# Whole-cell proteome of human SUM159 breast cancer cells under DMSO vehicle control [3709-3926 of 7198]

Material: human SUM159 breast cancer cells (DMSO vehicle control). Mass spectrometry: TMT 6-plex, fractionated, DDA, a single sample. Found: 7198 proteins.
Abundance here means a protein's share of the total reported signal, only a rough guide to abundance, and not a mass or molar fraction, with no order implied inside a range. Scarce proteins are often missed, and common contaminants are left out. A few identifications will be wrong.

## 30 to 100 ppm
- Mannosyltransferase (A0A087WZ62)
- Aladin (AAAS) [Q9NRG9]
- Angio-associated migratory cell protein (AAMP) [C9JEH3]
- ATP-binding cassette sub-family C member 3 (ABCC3) [O15438]
- Acyl-CoA-binding domain-containing protein 6 (ACBD6) [Q9BR61]
- Actin-related protein 8 (ACTR8) [Q9H981]
- AFG1-like ATPase (AFG1L) [Q8WV93]
- Agrin (AGRN) [O00468]
- Ferroptosis suppressor protein 1 (AIFM2) [Q9BRQ8]
- 5-aminolevulinate synthase, non-specific, mitochondrial (ALAS1) [P13196]
- Anoctamin-6 (ANO6) [Q4KMQ2]
- MICOS complex subunit MIC26 (APOO) [Q9BUR5]
- Arginase-2, mitochondrial (ARG2) [P78540]
- ADP-ribosylation factor-like protein 1 (ARL1) [P40616]
- ADP-ribosylation factor-like protein 3 (ARL3) [P36405]
- cAMP-regulated phosphoprotein 19 (ARPP19) [H3BMD8]
- Autophagy-related protein 16-1 (ATG16L1) [E7EVC7]
- V-type proton ATPase subunit S1 (ATP6AP1) [Q15904]
- V-type proton ATPase subunit G 1 (ATP6V1G1) [O75348]
- B-cell CLL/lymphoma 9-like protein (BCL9L) [Q86UU0]
- Bridge-like lipid transfer protein family member 3B (BLTP3B) [A0JNW5]
- Serine hydrolase BPHL (BPHL) [Q86WA6]
- Breast cancer type 1 susceptibility protein (BRCA1) [P38398]
- Bromodomain-containing protein 7 (BRD7) [Q9NPI1]
- Protein BRICK1 (BRK1) [Q8WUW1]
- Protein C10 (C12orf57) [Q99622]
- Ashwin (C2orf49) [Q9BVC5]
- Chromobox protein homolog 8 (CBX8) [Q9HC52]
- Coiled-coil and C2 domain-containing protein 1B (CC2D1B) [Q5T0F9]
- Coiled-coil domain-containing protein 127 (CCDC127) [Q96BQ5]
- Cyclin-L1 (CCNL1) [Q9UK58]
- M-phase inducer phosphatase 2 (CDC25B) [P30305]
- Hsp90 co-chaperone Cdc37-like 1 (CDC37L1) [Q7L3B6]
- Cyclin-dependent kinase 13 (CDK13) [Q14004]
- Cyclin-dependent kinase 9 (CDK9) [P50750]
- Centrosomal protein of 85 kDa (CEP85) [Q6P2H3]
- Chitinase domain-containing protein 1 (CHID1) [Q9BWS9]
- Charged multivesicular body protein 1b (CHMP1B) [Q7LBR1]
- Probable cytosolic iron-sulfur protein assembly protein CIAO1 (CIAO1) [O76071]
- Cyclin-dependent kinases regulatory subunit 1 (CKS1B) [P61024]
- Cx9C motif-containing protein 4 (CMC4) [P56277]
- Calponin-3 (CNN3) [Q15417]
- CCR4-NOT transcription complex subunit 11 (CNOT11) [Q9UKZ1]
- CCR4-NOT transcription complex subunit 9 (CNOT9) [Q92600]
- Cytochrome c oxidase assembly factor 3 homolog, mitochondrial (COA3) [Q9Y2R0]
- 2-methoxy-6-polyprenyl-1,4-benzoquinol methylase, mitochondrial (COQ5) [Q5HYK3]
- Ubiquinone biosynthesis protein COQ9, mitochondrial (COQ9) [O75208]
- Cytokine receptor-like factor 3 (CRLF3) [Q8IUI8]
- Peroxisomal carnitine O-octanoyltransferase (CROT) [Q9UKG9]
- Dipeptidyl peptidase 1 (CTSC) [P53634]
- Cathepsin Z (CTSZ) [Q9UBR2]
- Cytoplasmic tRNA 2-thiolation protein 2 (CTU2) [H3BSW6]
- Pre-mRNA-splicing factor CWC25 homolog (CWC25) [Q9NXE8]
- Cytochrome b5 type B (CYB5B) [O43169]
- Disabled homolog 2-interacting protein (DAB2IP) [Q5VWQ8]
- D-dopachrome decarboxylase (DDT) [P30046]
- Probable ATP-dependent RNA helicase DDX49 (DDX49) [Q9Y6V7]
- Probable ATP-dependent RNA helicase DDX60 (DDX60) [Q8IY21]
- Sphingolipid delta(4)-desaturase DES1 (DEGS1) [O15121]
- Diacylglycerol kinase eta (DGKH) [Q86XP1]
- Diacylglycerol kinase zeta (DGKZ) [Q13574]
- Dehydrogenase/reductase SDR family member 7 (DHRS7) [Q9Y394]
- Dedicator of cytokinesis protein 9 (DOCK9) [Q9BZ29]
- Enoyl-CoA delta isomerase 1, mitochondrial (ECI1) [P42126]
- Probable RNA-binding protein EIF1AD (EIF1AD) [Q8N9N8]
- Embigin (EMB) [Q6PCB8]
- Protein 4.1 (EPB41) [P11171]
- Ephrin type-B receptor 4 (EPHB4) [P54760]
- Exosome complex component CSL4 (EXOSC1) [Q9Y3B2]
- Constitutive coactivator of peroxisome proliferator-activated receptor gamma (FAM120B) [F5GY05]
- Formin-binding protein 1 (FNBP1) [Q96RU3]
- Ferritin heavy chain (FTH1) [P02794]
- Gamma-aminobutyric acid receptor-associated protein (GABARAP) [O95166]
- Glycine cleavage system H protein, mitochondrial (GCSH) [P23434]
- Growth hormone-inducible transmembrane protein (GHITM) [Q9H3K2]
- Mannose-1-phosphate guanylyltransferase catalytic subunit beta (GMPPB) [Q9Y5P6]
- Guanine nucleotide-binding protein subunit alpha-13 (GNA13) [Q14344]
- Golgin subfamily A member 1 (GOLGA1) [Q92805]
- Golgi reassembly-stacking protein 2 (GORASP2) [Q9H8Y8]
- General transcription factor IIE subunit 1 (GTF2E1) [P29083]
- Histone H2A type 2-B (H2AC21) [Q8IUE6]
- HAUS augmin-like complex subunit 4 (HAUS4) [Q9H6D7]
- HAUS augmin-like complex subunit 5 (HAUS5) [O94927]
- Hepatoma-derived growth factor, related protein 3, isoform CRA_a (HDGFRP3) [A0A024R216]
- HEAT repeat-containing protein 6 (HEATR6) [Q6AI08]
- Adenosine 5'-monophosphoramidase HINT3 (HINT3) [Q9NQE9]
- BLOC-2 complex member HPS3 (HPS3) [Q969F9]
- Huntingtin (HTT) [P42858]
- Inhibitor of Bruton tyrosine kinase (IBTK) [Q9P2D0]
- Intraflagellar transport protein 25 homolog (IFT25) [Q9Y547]
- Intraflagellar transport protein 74 homolog (IFT74) [Q96LB3]
- Inositol polyphosphate 1-phosphatase (INPP1) [P49441]
- IQ motif and SEC7 domain-containing protein 1 (IQSEC1) [Q6DN90]
- Interferon-stimulated 20 kDa exonuclease-like 2 (ISG20L2) [Q9H9L3]
- Protein Jade-3 (JADE3) [Q92613]
- Kinesin-like protein (KIF3A) [E9PES4]
- Galectin-8 (LGALS8) [O00214]
- Legumain (LGMN) [Q99538]
- LIM domain kinase 2 (LIMK2) [P53671]
- DISP complex protein LRCH3 (LRCH3) [Q96II8]
- Prolow-density lipoprotein receptor-related protein 1 (LRP1) [Q07954]
- Lanosterol synthase (LSS) [P48449]
- Complex III assembly factor LYRM7 (LYRM7) [Q5U5X0]
- Leucine zipper putative tumor suppressor 1 (LZTS1) [Q9Y250]
- MAP kinase-activated protein kinase 3 (MAPKAPK3) [Q16644]
- Methyl-CpG-binding domain protein 1 (MBD1) [Q9UIS9]
- Induced myeloid leukemia cell differentiation protein Mcl-1 (MCL1) [Q07820]
- Mediator of RNA polymerase II transcription subunit 16 (MED16) [Q9Y2X0]
- Methyltransferase-like protein 8 (METTL8) [B3KW44]
- Alpha-1,3-mannosyl-glycoprotein 4-beta-N-acetylglucosaminyltransferase B (MGAT4B) [Q9UQ53]
- Mis18-binding protein 1 (MIS18BP1) [Q6P0N0]
- Protein ENL (MLLT1) [Q03111]
- MOB kinase activator 1B (MOB1B) [Q7L9L4]
- rRNA methyltransferase 1, mitochondrial (MRM1) [Q6IN84]
- Large ribosomal subunit protein bL19m (MRPL19) [P49406]
- Large ribosomal subunit protein uL2m (MRPL2) [Q5T653]
- Myotubularin-related protein 9 (MTMR9) [Q96QG7]
- Metaxin-3 (MTX3) [Q5HYI7]
- NADH dehydrogenase [ubiquinone] 1 alpha subcomplex subunit 8 (NDUFA8) [P51970]
- Protein arginine methyltransferase NDUFAF7, mitochondrial (NDUFAF7) [Q7L592]
- Negative elongation factor C/D (NELFCD) [H0UI80]
- Nuclear envelope integral membrane protein 1 (NEMP1) [O14524]
- Nuclear factor 1 (NFIB) [Q5VW26]
- Nuclear transcription factor Y subunit gamma (NFYC) [Q13952]
- NHP2-like protein 1 (NHP2L1) [B1AHD1]
- NF-kappa-B-activating protein (NKAP) [Q8N5F7]
- Nicotinamide/nicotinic acid mononucleotide adenylyltransferase 1 (NMNAT1) [Q9HAN9]
- Nuclear receptor-binding protein (NRBP1) [F8W6G1]
- Non-structural maintenance of chromosomes element 1 homolog (NSMCE1) [Q8WV22]
- Oxysterol-binding protein-related protein 6 (OSBPL6) [Q9BZF3]
- Proteasomal ATPase-associated factor 1 (PAAF1) [Q9BRP4]
- Phosphofurin acidic cluster sorting protein 1 (PACS1) [Q6VY07]
- Protein kinase C and casein kinase substrate in neurons protein 3 (PACSIN3) [Q9UKS6]
- Protein PALS1 (PALS1) [Q8N3R9]
- Programmed cell death protein 2 (PDCD2) [Q16342]
- Programmed cell death protein 4 (PDCD4) [Q53EL6]
- GPI-anchor transamidase component PIGS (PIGS) [Q96S52]
- GPI-anchor transamidase component PIGT (PIGT) [Q969N2]
- PITH domain-containing protein 1 (PITHD1) [Q9GZP4]
- Serine/threonine-protein kinase N1 (PKN1) [Q16512]
- Putative phospholipase B-like 2 (PLBD2) [Q8NHP8]
- Pleckstrin homology domain-containing family A member 2 (PLEKHA2) [Q9HB19]
- Protein O-linked-mannose beta-1,2-N-acetylglucosaminyltransferase 1 (POMGNT1) [Q8WZA1]
- Peptidyl-prolyl cis-trans isomerase C (PPIC) [P45877]
- RING-type E3 ubiquitin-protein ligase PPIL2 (PPIL2) [Q13356]
- Protein phosphatase 1 regulatory subunit 12C (PPP1R12C) [Q9BZL4]
- Serine/threonine-protein phosphatase 2A 56 kDa regulatory subunit gamma isoform (PPP2R5C) [Q13362]
- Serine/threonine-protein phosphatase 4 catalytic subunit (PPP4C) [P60510]
- 5'-AMP-activated protein kinase subunit gamma-1 (PRKAG1) [P54619]
- Proline and serine-rich protein 2 (PROSER2) [Q86WR7]
- Pre-mRNA-splicing factor 38A (PRPF38A) [Q8NAV1]
- Proline-rich protein 11 (PRR11) [Q96HE9]
- Polypyrimidine tract-binding protein 2 (PTBP2) [Q9UKA9]
- Prostaglandin F2 receptor negative regulator (PTGFRN) [Q9P2B2]
- Ras-related protein Rab-27A (RAB27A) [P51159]
- Rab GTPase-binding effector protein 2 (RABEP2) [Q9H5N1]
- RAF proto-oncogene serine/threonine-protein kinase (RAF1) [P04049]
- Ras-related protein Ral-B (RALB) [P11234]
- RalA-binding protein 1 (RALBP1) [Q15311]
- HCG2043421, isoform CRA_c (RBPMS) [B4E3T4]
- Mitochondrial Rho GTPase 1 (RHOT1) [Q8IXI2]
- Rhophilin-2 (RHPN2) [Q8IUC4]
- E3 ubiquitin-protein transferase RMND5A (RMND5A) [Q9H871]
- Ribonuclease H2 subunit A (RNASEH2A) [O75792]
- RNA polymerase II-associated protein 1 (RPAP1) [Q9BWH6]
- Putative RNA polymerase II subunit B1 CTD phosphatase RPAP2 (RPAP2) [Q8IXW5]
- Ribulose-phosphate 3-epimerase (RPE) [Q96AT9]
- Ribonuclease P protein subunit p30 (RPP30) [P78346]
- Ribonuclease P protein subunit p40 (RPP40) [O75818]
- Serine/Arginine-related protein 53 (RSRC1) [Q96IZ7]
- Retrotransposon Gag-like protein 8C (RTL8C) [A6ZKI3]
- Retinoic acid receptor RXR-beta (RXRB) [P28702]
- RING1 and YY1-binding protein (RYBP) [Q8N488]
- Sterile alpha motif domain-containing protein 1 (SAMD1) [Q6SPF0]
- Protein SCO1 homolog, mitochondrial (SCO1) [O75880]
- Stromal cell-derived factor 2-like protein 1 (SDF2L1) [Q9HCN8]
- Histone RNA hairpin-binding protein (SLBP) [F8W8D3]
- Proton-coupled zinc antiporter SLC30A9, mitochondrial (SLC30A9) [Q6PML9]
- Cystine/glutamate transporter (SLC7A11) [Q9UPY5]
- Cationic amino acid transporter 2 (SLC7A2) [P52569]
- SMC5-SMC6 complex localization factor protein 2 (SLF2) [Q8IX21]
- Vacuolar-sorting protein SNF8 (SNF8) [Q96H20]
- Vinexin (SORBS3) [O60504]
- Sperm-associated antigen 7 (SPAG7) [O75391]
- 28S rRNA (uridine-N(3))-methyltransferase (SPOUT1) [Q5T280]
- Serine/threonine-protein kinase 25 (STK25) [O00506]
- Syntaxin-binding protein 5 (STXBP5) [Q5T5C0]
- SUZ RNA-binding domain-containing (SZRD1) [Q7Z422]
- Transcription initiation factor TFIID subunit 6 (TAF6) [J3KR72]
- Serine/threonine-protein kinase TAO3 (TAOK3) [Q9H2K8]
- Transcription factor 12 (TCF12) [Q99081]
- Telomere length regulation protein TEL2 homolog (TELO2) [Q9Y4R8]
- Terminal nucleotidyltransferase 4B (TENT4B) [Q8NDF8]
- Transforming growth factor beta-1-induced transcript 1 protein (TGFB1I1) [O43294]
- Mitochondrial import inner membrane translocase subunit Tim8 B (TIMM8B) [G3XAN8]
- Transmembrane protein 205 (TMEM205) [Q6UW68]
- Transmembrane protein 230 (TMEM230) [Q96A57]
- Transmembrane protein 263 (TMEM263) [Q8WUH6]
- Tumor necrosis factor receptor superfamily member 10A (TNFRSF10A) [O00220]
- Trinucleotide repeat-containing gene 6A protein (TNRC6A) [Q8NDV7]
- TOM1-like protein 2 (TOM1L2) [Q6ZVM7]
- Torsin-1A-interacting protein 2 (TOR1AIP2) [Q8NFQ8]
- TOX high mobility group box family member 4 (TOX4) [O94842]
- Trafficking protein particle complex subunit 12 (TRAPPC12) [Q8WVT3]
- Tripartite motif-containing protein 5 (TRIM5) [Q9C035]
- Multifunctional methyltransferase subunit TRM112-like protein (TRMT112) [Q9UI30]
- Dolichyl-diphosphooligosaccharide--protein glycosyltransferase subunit TUSC3 (TUSC3) [Q13454]
- Terminal uridylyltransferase 4 (TUT4) [Q5TAX3]
- Thioredoxin-like protein 4A (TXNL4A) [P83876]
- Ubiquitin-like protein 4A (UBL4A) [P11441]
- Up-regulator of cell proliferation (URGCP) [Q8TCY9]
- UV radiation resistance-associated gene protein (UVRAG) [Q9P2Y5]
- Vacuolar protein-sorting-associated protein 36 (VPS36) [Q86VN1]
- Vacuolar protein sorting-associated protein 37A (VPS37A) [Q8NEZ2]
- YEATS domain-containing protein 2 (YEATS2) [Q9ULM3]
- Threonylcarbamoyl-AMP synthase (YRDC) [Q86U90]
- Zinc finger homeobox protein 3 (ZFHX3) [Q15911]
- Zinc finger ZZ-type and EF-hand domain-containing protein 1 (ZZEF1) [O43149]